RPL23A – Ribosomal protein L23a in Gallus gallus

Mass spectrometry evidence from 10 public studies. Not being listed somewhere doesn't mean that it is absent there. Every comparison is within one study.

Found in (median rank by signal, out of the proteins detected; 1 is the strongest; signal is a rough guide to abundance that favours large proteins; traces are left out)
chondrogenic micromass culture  no. 130 of 5900 (1 study)
bursa of Fabricius (Gallus gallus with Reticuloendotheliosis virus)  no. 150 of 5600 (1 study)
DT40 cells  no. 160 of 5100 (2 studies, 84 to 240)
embryonic fibroblasts  no. 120 of 2300 (1 study)
skeletal muscle  no. 97 of 1000 (1 study)
liver  no. 330 of 3300 (2 studies, 200 to 470)
brain  no. 480 of 6300 (1 study)
midbrain  no. 470 of 5800 (1 study)

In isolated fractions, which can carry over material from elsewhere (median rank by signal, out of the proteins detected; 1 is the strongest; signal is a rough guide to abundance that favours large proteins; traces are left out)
DT40 cells, chromatin  no. 980 of 4200 (1 study)

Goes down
chondrogenic micromass cultures from chicken embryonic limb bud chondroprogenitor cells; day 15 vs day 1 of chondrogenic culture: 2.8x (n=3)
chondrogenic micromass cultures from chicken embryonic limb bud chondroprogenitor cells; day 6 vs day 1 of chondrogenic culture: 2.3x (n=3)

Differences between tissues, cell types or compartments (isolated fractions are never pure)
Gallus gallus embryo cells; migrasomes (collagen) vs cell body: 1.6x higher (n=3)